Glycine-rich RNA-binding protein 2, mitochondrial (RBG2) in Arabidopsis thaliana

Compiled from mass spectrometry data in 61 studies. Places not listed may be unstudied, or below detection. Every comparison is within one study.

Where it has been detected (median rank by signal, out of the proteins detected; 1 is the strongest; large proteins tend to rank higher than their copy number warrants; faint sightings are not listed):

- mature pollen	#59 of 3700 (1 study)
- cell suspension culture	#160 of 4800 (1 study)
- cultured cells	#190 of 3500 (3 studies, 44 to 290)
- embryo	#240 of 1900 (1 study)
- root	#660 of 6600 (5 studies, 380 to 1400)
- whole plant	#820 of 4500 (4 studies, 660 to 1800)
- seedling	#830 of 4000 (19 studies, middle half 580 to 1100)
- rosette	#970 of 4600 (2 studies, 620 to 1300)
- seed	#1300 of 7800 (1 study)
- shoot	#1000 of 5200 (4 studies, 790 to 2000)
- dry seed	#780 of 2800 (1 study)
- leaf	#850 of 2300 (12 studies, middle half 700 to 1400)
- leaf epidermis	#2200 of 3700 (1 study)
- leaf epidermis (Arabidopsis thaliana with Fusarium graminearum)	#2200 of 3600 (1 study)

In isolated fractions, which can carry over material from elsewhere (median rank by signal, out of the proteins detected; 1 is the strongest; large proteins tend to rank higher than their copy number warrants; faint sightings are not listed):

- cell suspension culture, soluble fraction	#69 of 6000 (1 study)
- germinating seed, heat-stable proteome	#55 of 490 (1 study)
- seedling, heat-stable proteome	#76 of 650 (1 study)
- hypocotyl, cytosol	#520 of 1700 (1 study)
- seed, monosomes	#1200 of 6300 (1 study)

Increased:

- combined high light and chilling stress (72 h) vs control conditions, in Col-0 [rosette leaves of Arabidopsis thaliana Col-0 plants]: 1.9-fold (n=3)
- ciaf1-1 mutant vs wild type Col-0 [leaves of mature rosette of Arabidopsis thaliana]: 1.4-fold (n=2)
- gnat7 knockout vs wild type [rosette leaves of 7-week-old Arabidopsis thaliana Col-0 plants grown in short days]: 1.6-fold (n=4)
- imbibed (48 h) vs after-ripened seeds, monosomal fraction [seeds of Arabidopsis thaliana accession Cvi-0]: 2.5-fold (n=3)
- gun1-101 clpc1 double mutant (20 days) vs wild type (11 days) [seedlings of Arabidopsis thaliana Col-0]: 1.6-fold (n=3)
- lon1-1 mutant vs wild type Col-0 [8-day-old dark-grown seedlings of Arabidopsis thaliana]: 2.1-fold (n=3)

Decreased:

- cold (5 °C, 7 days) in the dark vs 20 °C at standard light, both with dexamethasone [leaves of hydroponically grown Arabidopsis thaliana plants carrying dexamethasone-inducible Agrobacterium ipt (DEX:IPT)]: 1.8-fold
- 72 h white light vs 0 h (etiolated) [whole seedlings of Arabidopsis thaliana Col-0 grown 3 days in the dark]: 1.6-fold (n=3)
- 96 h white light vs 0 h (etiolated) [whole seedlings of Arabidopsis thaliana Col-0 grown 3 days in the dark]: 1.9-fold (n=3)
- carbon starvation vs control with carbon, in atg5 knockout [Arabidopsis thaliana plants]: 2.1-fold (n=4)
- carbon starvation vs control with carbon, in atg7 knockout [Arabidopsis thaliana plants]: 2.4-fold (n=4)
- carbon starvation vs control with carbon, in atg8 nine-gene mutant [Arabidopsis thaliana plants]: 1.8-fold (n=4)

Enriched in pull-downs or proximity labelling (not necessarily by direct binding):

- SPL-GFP anti-GFP pull-down vs input [anti-GFP pull-downs from nuclear extracts of induced inflorescences of Arabidopsis thaliana pSPL:SPL-GFP pAP1:AP1-GR ap1 cal plants at 9 days after induction vs nuclear extracts of induced inflorescences of Arabidopsis thaliana pSPL:SPL-GFP pAP1:AP1-GR ap1 cal plants at 9 days after induction]: 4.3-fold (n=4)
- UV crosslinked vs non-crosslinked oligo(dT) capture [oligo(dT) RNA interactome capture pull-downs from leaves of mature Arabidopsis thaliana Col-0 plants]: quantified only in UV crosslinked (n=4)
- CASP1-TurboID vs cytosolic TurboID [streptavidin pull-downs from roots of Arabidopsis thaliana seedlings fed biotin]: quantified only in CASP1-TurboID (n=3)
- MTF BirA mitochondrial pull-down vs wild-type control pull-down [streptavidin pull-downs of mitochondria from Arabidopsis thaliana root cell cultures]: 2.8-fold (n=3)
- mRACE pull-down of MTF-labelled mitochondria vs wild-type negative control, root cultures [mRACE affinity purifications from Arabidopsis thaliana root cultures]: 8.4-fold (n=3)